# Drosophila melanogaster qtc Protein quick-to-court

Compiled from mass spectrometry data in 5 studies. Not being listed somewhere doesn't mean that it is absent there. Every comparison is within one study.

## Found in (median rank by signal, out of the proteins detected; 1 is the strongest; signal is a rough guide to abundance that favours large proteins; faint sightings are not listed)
  testis | #2500 of 5700 (1 study)
  head | #3200 of 5800 (2 studies, 3000 to 3300)
  prepupa | #4500 of 6900 (1 study)

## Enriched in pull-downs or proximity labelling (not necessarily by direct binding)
  MIM-Emerald pull-down vs yw control pull-down [anti-GFP pull-downs from salivary glands of third instar Drosophila melanogaster larvae]: 4.1-fold (n=4)